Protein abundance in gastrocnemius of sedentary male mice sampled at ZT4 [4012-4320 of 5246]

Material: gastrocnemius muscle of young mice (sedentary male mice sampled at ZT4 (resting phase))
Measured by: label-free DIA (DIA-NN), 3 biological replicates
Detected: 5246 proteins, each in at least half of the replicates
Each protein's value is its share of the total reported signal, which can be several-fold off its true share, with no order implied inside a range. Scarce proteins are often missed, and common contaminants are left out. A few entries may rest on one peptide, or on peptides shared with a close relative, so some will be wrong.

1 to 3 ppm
1810009N02Rik Uncharacterized protein [Q9D927]
5031439G07Rik RIKEN cDNA 5031439G07 gene [B1APX2]
Aamp Angio-associated migratory cell protein [J3QN89]
Abi1 Abl interactor 1 [Q8CBW3]
Acbd5 Acyl-CoA-binding domain-containing protein 5 [Q5XG73]
Acp2 Lysosomal acid phosphatase [P24638]
Adam17 Disintegrin and metalloproteinase domain-containing protein 17 [Q9Z0F8]
Adgrf5 Adhesion G protein-coupled receptor F5 [G5E8Q8]
Agap3 Arf-GAP with GTPase, ANK repeat and PH domain-containing protein 3 [Q8VHH5]
Agtpbp1 Cytosolic carboxypeptidase 1 [Q641K1]
Ahsa2 Activator of 90 kDa heat shock protein ATPase homolog 2 [Q8N9S3]
Akap8l A-kinase anchor protein 8-like [Q9R0L7]
Aldh18a1 Delta-1-pyrroline-5-carboxylate synthase [Q9Z110]
Aldh1a2 Retinal dehydrogenase 2 [Q62148]
Alpl Alkaline phosphatase, tissue-nonspecific isozyme [P09242]
Ampd3 AMP deaminase 3 [O08739]
Ap4m1 AP-4 complex subunit mu-1 [Q9JKC7]
Apbb2 Amyloid beta precursor protein binding family B member 2 [Q9DBR4]
App Amyloid-beta precursor protein [P12023]
Araf Serine/threonine-protein kinase A-Raf [P04627]
Arhgef1 Rho guanine nucleotide exchange factor 1 [E9PUF7]
Armc10 Armadillo repeat-containing protein 10 [Q9D0L7]
Atg12 Ubiquitin-like protein ATG12 [Q9CQY1]
Atg13 Autophagy-related protein 13 [Q91YI1]
Aven Cell death regulator Aven [Q9D9K3]
Bak1 Bcl-2 homologous antagonist/killer [O08734]
Bbip1 BBSome interacting protein 1 [J3QMK2]
Bclaf1 Bcl-2-associated transcription factor 1 [Q8K019]
Cacna2d2 Voltage-dependent calcium channel subunit alpha-2/delta-2 [Q6PHS9]
Calcrl Calcitonin gene-related peptide type 1 receptor [Q9R1W5]
Camsap1 Calmodulin regulated spectrin-associated protein 1 [A0A0A0MQE5]
Capn7 Calpain-7 [Q9R1S8]
Casp12 Caspase-12 [O08736]
Cdc123 Translation initiation factor eIF2 assembly protein [Q8CII2]
Cdc73 Parafibromin [Q8JZM7]
Cdkn2c Cyclin-dependent kinase 4 inhibitor C [Q60772]
Cers2 Ceramide synthase 2 [Q924Z4]
Ces1b Carboxylic ester hydrolase [D3Z5G7]
Chmp7 Charged multivesicular body protein 7 [Q8R1T1]
Cimap1d Protein CIMAP1D [Q3TZ65]
Clcc1 Chloride channel CLIC-like protein 1 [Q99LI2]
Cln5 Bis(monoacylglycero)phosphate synthase CLN5 [Q3UMW8]
Coa5 Cytochrome c oxidase assembly factor 5 [Q99M07]
Cog3 Conserved oligomeric Golgi complex subunit 3 [E9QL65]
Cog8 Conserved oligomeric Golgi complex subunit 8 [Q9JJA2]
Comp Cartilage oligomeric matrix protein [Q9R0G6]
Cops7b COP9 signalosome complex subunit 7b [Q8BV13]
Cox19 Cytochrome c oxidase assembly protein COX19 [Q8K0C8]
Cpeb3 Cytoplasmic polyadenylation element binding protein 3 [D3Z1R6]
Creb1 Cyclic AMP-responsive element-binding protein 1 [Q01147]
Cryzl1 Quinone oxidoreductase-like protein 1 [Q921W4]
Ctbp2 C-terminal-binding protein 2 [P56546]
Ctdsp1 Carboxy-terminal domain RNA polymerase II polypeptide A small phosphatase 1 [P58466]
Ctr9 RNA polymerase-associated protein CTR9 homolog [Q62018]
Cuedc1 CUE domain-containing protein 1 [Q8R3V6]
Cuta Protein CutA [Q9CQ89]
Cyb5b Cytochrome b5 type B [Q9CQX2]
Cystm1 Cysteine-rich and transmembrane domain-containing protein 1 [Q8K353]
Dab2ip Disabled homolog 2-interacting protein [Q3UHC7]
Dapk2 non-specific serine/threonine protein kinase [E9JGN0]
Ddrgk1 DDRGK domain-containing protein 1 [Q80WW9]
Ddx39a ATP-dependent RNA helicase DDX39A [Q8VDW0]
Dnajc1 DnaJ homolog subfamily C member 1 [Q61712]
Dnajc30 DnaJ homolog subfamily C member 30, mitochondrial [P59041]
Dnlz DNL-type zinc finger protein [Q9D113]
Dock7 Dedicator of cytokinesis protein 7 [Q8R1A4]
Dpy30 Protein dpy-30 homolog [Q99LT0]
Dyrk1b Dual specificity tyrosine-phosphorylation-regulated kinase 1B [Q9Z188]
Ecd Protein ecdysoneless homolog [Q9CS74]
Edc3 Enhancer of mRNA-decapping protein 3 [Q8K2D3]
Ehhadh Peroxisomal bifunctional enzyme [Q9DBM2]
Endod1 Endonuclease domain-containing 1 protein [Q8C522]
Eng Endoglin [Q63961]
Eny2 Transcription and mRNA export factor ENY2 [Q9JIX0]
Epn2 ENTH domain-containing protein [Q5NCM7]
Epx Eosinophil peroxidase [P49290]
Ergic3 Endoplasmic reticulum-Golgi intermediate compartment protein 3 [Q9CQE7]
Fam3c Protein FAM3C [Q91VU0]
Fbxo30 F-box only protein 30 [Q8BJL1]
Fcsk L-fucose kinase [Q7TMC8]
Fgf13 Fibroblast growth factor 13 [P70377]
Fmnl1 Formin-like protein 1 [Q9JL26]
Fndc1 Fibronectin type III domain-containing protein 1 [A0A6I8MWX0]
Focad Focadhesin [A2AKG8]
Fry Protein furry homolog [E9Q8I9]
Fv1 Friend virus susceptibility protein 1 [P70213]
Fzd7 Fzd7 protein [Q810L8]
Galnt2 Polypeptide N-acetylgalactosaminyltransferase 2 [Q6PB93]
Gbp11 Predicted gene, EG634650 [Q2TA93]
Gemin5 Gem-associated protein 5 [Q8BX17]
Ggt5 Glutathione hydrolase 5 proenzyme [Q9Z2A9]
Gid8 Glucose-induced degradation protein 8 homolog [Q9D7M1]
Glt28d2 UDP-N-acetylglucosamine transferase subunit ALG13 [Q8BML3]
Glyr1 Cytokine-like nuclear factor N-PAC [D3YYT1]
Gmpr2 GMP reductase 2 [Q99L27]
Golga1 Golgin subfamily A member 1 [Q9CW79]
Golgb1 Golgb1 protein [B2RWW2]
Gpat4 Glycerol-3-phosphate acyltransferase 4 [Q8K2C8]
Gpld1 Phosphatidylinositol-glycan-specific phospholipase D [Q8R432]
Grb10 Growth factor receptor-bound protein 10 [Q60760]
Gtf3c5 General transcription factor 3C polypeptide 5 [Q8R2T8]
Gtpbp4 GTP-binding protein 4 [Q99ME9]
Hbb-bh0/Hbb-bh1 Hemoglobin subunit beta-H0 [P04443]
Hdac10 Polyamine deacetylase HDAC10 [Q6P3E7]
Hdac6 Protein deacetylase HDAC6 [Q9Z2V5]
Heatr5a HEAT repeat-containing protein 5A [Q5PRF0]
Hectd3 E3 ubiquitin-protein ligase HECTD3 [Q3U487]
Hemk2 Methyltransferase HEMK2 [Q6SKR2]
Herc2 E3 ubiquitin-protein ligase HERC2 [Q4U2R1]
Hmgcs1 Hydroxymethylglutaryl-CoA synthase, cytoplasmic [Q8JZK9]
Htatip2 Protein HTATIP2 [Q9Z2G9]
Idi1 Isopentenyl-diphosphate Delta-isomerase 1 [P58044]
Ifi211 Interferon-activable protein 211 [P0DOV1]
IgG1 anti-TS1 VL Kappa light chain variable region [Q5F2I0]
Igkv9-124 Immunoglobulin kappa chain variable 9-124 [A0A075B5K2]
Ikbkg NF-kappa-B essential modulator [O88522]
Ilkap Integrin-linked kinase-associated serine/threonine phosphatase 2C [Q8R0F6]
Irak1 Interleukin-1 receptor-associated kinase 1 [Q8K4N8]
Irgm2 Immunity-related GTPase family M protein 2 [A0A140LIF8]
Irgq Immunity-related GTPase family Q protein [Q8VIM9]
Islr Immunoglobulin superfamily containing leucine-rich repeat protein [Q6GU68]
Isoc2b Isochorismatase domain-containing protein 2B [Q9DCC7]
Kalrn Kalirin [A2CG49]
Kank3 KN motif and ankyrin repeat domain-containing protein 3 [Q9Z1P7]
Kctd15 BTB/POZ domain-containing protein KCTD15 [Q8K0E1]
Kif13a Kinesin-like protein KIF13A [Q9EQW7]
Klc4 Kinesin light chain 4 [Q9DBS5]
Klhl21 Kelch-like protein 21 [Q3U410]
Klhl30 Kelch-like protein 30 [Q8C3F7]
Lgals9 Galectin-9 [O08573]
Lima1 LIM domain and actin-binding protein 1 [Q9ERG0]
Limd1 LIM domain-containing protein 1 [Q9QXD8]
Lipg Endothelial lipase [Q9WVG5]
Lsp1 Lymphocyte specific 1 [A2A6J4]
Ltn1 E3 ubiquitin-protein ligase listerin [Q6A009]
Lxn Latexin [P70202]
Lztfl1 Leucine zipper transcription factor-like protein 1 [Q9JHQ5]
M6pr Cation-dependent mannose-6-phosphate receptor [P24668]
Macroh2a2 Core histone macro-H2A.2 [Q8CCK0]
Map1a Microtubule-associated protein 1A [Q9QYR6]
Map2k7 Dual specificity mitogen-activated protein kinase kinase 7 [Q8CE90]
Mapk8ip3 C-Jun-amino-terminal kinase-interacting protein 3 [Q9ESN9]
Mbl1 Mannose-binding protein A [P39039]
Mbl2 Mannose-binding protein C [P41317]
Mboat7 Membrane-bound acylglycerophosphatidylinositol O-acyltransferase MBOAT7 [Q8CHK3]
Mcfd2 Multiple coagulation factor deficiency protein 2 homolog [Q8K5B2]
Mcl1 Induced myeloid leukemia cell differentiation protein Mcl-1 homolog [P97287]
Mcrip1 Mapk-regulated corepressor-interacting protein 1 [Q3UGS4]
Mettl22 Methyltransferase-like protein 22 [Q8R1C6]
Mical3 [F-actin]-monooxygenase MICAL3 [Q8CJ19]
Mien1 Migration and invasion enhancer 1 [Q9CQ86]
Mrm3 rRNA methyltransferase 3, mitochondrial [Q5ND52]
Mrpl34 Large ribosomal subunit protein bL34m [Q99N91]
Mrps10 Small ribosomal subunit protein uS10m [Q80ZK0]
Mta2 Metastasis-associated protein MTA2 [Q9R190]
Mtnd4 NADH-ubiquinone oxidoreductase chain 4 [P03911]
Mtrf1 Peptide chain release factor 1, mitochondrial [Q8K126]
Mtrr Methionine synthase reductase [Q8C1A3]
Mup8 Major urinary protein 8 [E9PVW0]
Mvb12b Multivesicular body subunit 12B [Q6KAU4]
Mvk Mevalonate kinase [Q9R008]
Myo6 Unconventional myosin-VI [E9PVU0]
Naa16 N-alpha-acetyltransferase 16, NatA auxiliary subunit [Q9DBB4]
Naa38 N-alpha-acetyltransferase 38, NatC auxiliary subunit [Q9D2U5]
Ncam1 Neural cell adhesion molecule 1 [P13595]
Nck2 Cytoplasmic protein NCK2 [O55033]
Ncstn Nicastrin [P57716]
Neu1 Sialidase-1 [O35657]
Neu3 Sialidase-3 [Q9JMH7]
Nfkb1 Nuclear factor NF-kappa-B p105 subunit [P25799]
Nfyc Nuclear transcription factor Y subunit gamma [P70353]
Nme3 Nucleoside diphosphate kinase 3 [Q9WV85]
Nop2 Nucleolar protein 1 [E9QN31]
Nudt16l1 Tudor-interacting repair regulator protein [Q8VHN8]
Nup160 Nuclear pore complex protein Nup160 [Q9Z0W3]
Nxf1 Nuclear RNA export factor 1 [Q99JX7]
Pacs1 Phosphofurin acidic cluster sorting protein 1 [Q8K212]
Pard3 Partitioning defective 3 homolog [Q99NH2]
Parva Alpha-parvin [Q9EPC1]
Pcbd2 4a-hydroxytetrahydrobiopterin dehydratase [A0A0R4J1R7]
Pcdh1 Protocadherin 1 [Q8CFX3]
Pcmtd1 Protein-L-isoaspartate O-methyltransferase domain-containing protein 1 [P59913]
Pcmtd2 Protein-L-isoaspartate O-methyltransferase domain-containing protein 2 [Q8BHD8]
Pcolce Procollagen C-endopeptidase enhancer 1 [Q61398]
Pdcd4 Programmed cell death protein 4 [Q61823]
Pdp2 [Pyruvate dehydrogenase [acetyl-transferring]]-phosphatase 2, mitochondrial [Q504M2]
Pet117 Protein PET117 homolog, mitochondrial [P0DJF2]
Pex16 Peroxisomal membrane protein PEX16 [Q91XC9]
Pfkfb3 6-phosphofructo-2-kinase/fructose-2,6-biphosphatase 3 [A2AUP3]
Pfkp ATP-dependent 6-phosphofructokinase, platelet type [Q9WUA3]
Pgpep1 Pyroglutamyl-peptidase 1 [Q9ESW8]
Pi4k2a Phosphatidylinositol 4-kinase type 2-alpha [Q2TBE6]
Pkn1 Serine/threonine-protein kinase N1 [P70268]
Plcg1 1-phosphatidylinositol 4,5-bisphosphate phosphodiesterase gamma-1 [Q62077]
Plcl1 Inactive phospholipase C-like protein 1 [Q3USB7]
Plekhf2 Pleckstrin homology domain-containing family F member 2 [Q91WB4]
Plin5 Perilipin-5 [Q8BVZ1]
Plpp1 Phospholipid phosphatase 1 [Q61469]
Plrg1 Pleiotropic regulator 1 [Q922V4]
Plvap Plasmalemma vesicle associated protein [G3X924]
Plxna1 Plexin-A1 [P70206]
Pnpla2 Patatin-like phospholipase domain-containing protein 2 [Q8BJ56]
Pofut2 GDP-fucose protein O-fucosyltransferase 2 [Q8VHI3]
Polb DNA polymerase beta [Q8K409]
Polr2a DNA-directed RNA polymerase II subunit RPB1 [P08775]
Polr2g DNA-directed RNA polymerase II subunit RPB7 [P62488]
Polr2h DNA-directed RNA polymerases I, II, and III subunit RPABC3 [Q923G2]
Ppil3 Peptidyl-prolyl cis-trans isomerase-like 3 [Q9D6L8]
Ppl Periplakin [G5E898]
Prpf31 U4/U6 small nuclear ribonucleoprotein Prp31 [Q8CCF0]
Prrc2c Protein PRRC2C [Q3TLH4]
Psen1/Psen2 Presenilin-1 [P49769]
Pstk L-seryl-tRNA(Sec) kinase [Q8BP74]
Ptar1 Protein prenyltransferase alpha subunit repeat containing 1 [A0A494B9V8]
Ptcd2 Pentatricopeptide repeat-containing protein 2, mitochondrial [Q8R3K3]
Ptdss1 Phosphatidylserine synthase 1 [Q99LH2]
Ptpn3 Tyrosine-protein phosphatase non-receptor type 3 [A2ALK8]
Pxdn Peroxidasin homolog [Q3UQ28]
Q8BNX5 Uncharacterized protein
Q9D7E4 UPF0449 protein C19orf25 homolog
Rab3ip RAB3A interacting protein [A0A1W2P7K6]
Rab4a Ras-related protein Rab-4A [P56371]
Rab8b Ras-related protein Rab-8B [P61028]
Rabgap1 Rab GTPase-activating protein 1 [A2AWA9]
Rabgef1 Rab5 GDP/GTP exchange factor [Q9JM13]
Ranbp3 Ran-binding protein 3 [Q9CT10]
Raph1 Ras association (RalGDS/AF-6) and pleckstrin homology domains 1 [F2Z3U3]
Rbfox1 RNA binding protein fox-1 homolog 1 [Q9JJ43]
Rbp1 Retinol-binding protein 1 [Q00915]
Relch RAB11-binding protein RELCH [Q148V7]
Retsat All-trans-retinol 13,14-reductase [Q64FW2]
Ripor1 Rho family-interacting cell polarization regulator 1 [Q68FE6]
Rnf214 RING finger protein 214 [Q8BFU3]
Rps6ka1 Ribosomal protein S6 kinase alpha-1 [P18653]
Rps6ka5 Ribosomal protein S6 kinase alpha-5 [Q8C050]
Rsl1d1 Ribosomal L1 domain-containing protein 1 [Q8BVY0]
Rwdd4 RWD domain-containing protein 4 [Q9CPR1]
Samd8 Sphingomyelin synthase-related protein 1 [Q9DA37]
Scly Selenocysteine lyase [Q9JLI6]
Scrib Protein scribble homolog [Q80U72]
Sdf2l1 Stromal cell-derived factor 2-like protein 1 [Q9ESP1]
Sema7a Semaphorin-7A [Q9QUR8]
Sgpl1 Sphingosine-1-phosphate lyase 1 [Q8R0X7]
Sil1 Nucleotide exchange factor SIL1 [Q9EPK6]
Slc25a32 Solute carrier family 25 member 32 [Q8BMG8]
Slc8a3 Sodium/calcium exchanger 3 [S4R2P9]
Smarca5 SWI/SNF-related matrix-associated actin-dependent regulator of chromatin subfamily A member 5 [Q91ZW3]
Smg9 Nonsense-mediated mRNA decay factor SMG9 [Q9DB90]
Smim12 Small integral membrane protein 12 [Q78RX3]
Smim26 Gene model 561, (NCBI) [Q3V460]
Smim8 Small integral membrane protein 8 [Q9CQQ0]
Smpd4 Sphingomyelin phosphodiesterase 4 [Q6ZPR5]
Snrpa1 U2 small nuclear ribonucleoprotein A' [P57784]
Son Son DNA binding protein [H9KV00]
Sp100 Nuclear antigen Sp100 [Q8C405]
Srr Serine racemase [Q9QZX7]
Srrm1 Serine/arginine repetitive matrix protein 1 [Q52KI8]
Srrt Serrate RNA effector molecule homolog [Q99MR6]
Srsf4 Serine/arginine-rich splicing factor 4 [Q8VE97]
Stag1 Cohesin subunit SA-1 [Q9D3E6]
Stom Stomatin [P54116]
Strbp Spermatid perinuclear RNA-binding protein [Q91WM1]
Stxbp1 Syntaxin-binding protein 1 [O08599]
Stxbp6 Syntaxin-binding protein 6 [Q3TYA4]
Sugp2 SURP and G-patch domain-containing protein 2 [Q8CH09]
Tax1bp3 Tax1-binding protein 3 [Q9DBG9]
Tbc1d24 TBC1 domain family member 24 [Q3UUG6]
Tbc1d9b TBC1 domain family member 9B [Q5SVR0]
Tfb1m Dimethyladenosine transferase 1, mitochondrial [Q8JZM0]
Thrsp Thyroid hormone-inducible hepatic protein [Q62264]
Thumpd3 tRNA (guanine(6)-N(2))-methyltransferase THUMP3 [P97770]
Tlcd4 TLC domain-containing protein 4 [Q8CGF5]
Tmem205 Transmembrane protein 205 [Q91XE8]
Tmem30a Cell cycle control protein 50A [Q8VEK0]
Tmub1 Transmembrane and ubiquitin-like domain-containing protein 1 [Q9JMG3]
Top1 DNA topoisomerase 1 [Q04750]
Traf2 TNF receptor-associated factor 2 [P39429]
Trappc2l Trafficking protein particle complex subunit 2-like protein [Q9JME7]
Trex1 Three-prime repair exonuclease 1 [Q91XB0]
Trim32 E3 ubiquitin-protein ligase TRIM32 [Q8CH72]
Trir Telomerase RNA component interacting RNase [Q9D735]
Tsc22d3 TSC22 domain family protein 3 [Q9Z2S7]
Tsr2 Pre-rRNA-processing protein TSR2 homolog [Q8C8T8]
Ttc27 Tetratricopeptide repeat protein 27 [Q8CD92]
Tubgcp3 Gamma-tubulin complex component 3 [P58854]
Txndc15 Thioredoxin domain-containing protein 15 [Q6P6J9]
Ube3b Ubiquitin-protein ligase E3B [Q9ES34]
Ube4b Ubiquitin conjugation factor E4 [A0A571BD95]
Ubr2 E3 ubiquitin-protein ligase UBR2 [Q6WKZ8]
Uckl1 Uridine-cytidine kinase-like 1 [Q91YL3]
Uprt Uracil phosphoribosyltransferase homolog [B1AVZ0]
Utp4 U3 small nucleolar RNA-associated protein 4 homolog [Q8R2N2]
Vamp1 Vesicle-associated membrane protein 1 [Q62442]
Vma22 Vacuolar ATPase assembly protein VMA22 [Q8VE99]
Vps33a Vacuolar protein sorting-associated protein 33A [Q9D2N9]
Vps35l VPS35 endosomal protein-sorting factor-like [Q8BWQ6]
Vps50 Syndetin [Q8CI71]
Vps53 Vacuolar protein sorting-associated protein 53 homolog [Q8CCB4]
Wasf2 Actin-binding protein WASF2 [Q8BH43]
Wdr53 WD repeat-containing protein 53 [Q9DB94]
Xpnpep3 Xaa-Pro aminopeptidase 3 [B7ZMP1]
Xpo5 Exportin-5 [Q924C1]
Xrn2 5'-3' exoribonuclease 2 [Q9DBR1]
Zbtb16 Zinc finger and BTB domain containing 16 [Q3UQ17]
Zfpl1 Zinc finger protein-like 1 [Q9DB43]
Zfyve1 Zinc finger FYVE domain-containing protein 1 [Q810J8]
Zfyve19 Abscission/NoCut checkpoint regulator [Q9DAZ9]
Zfyve9 Zinc finger FYVE domain-containing protein [A2A8R0]
Zpr1 Zinc finger protein ZPR1 [Q62384]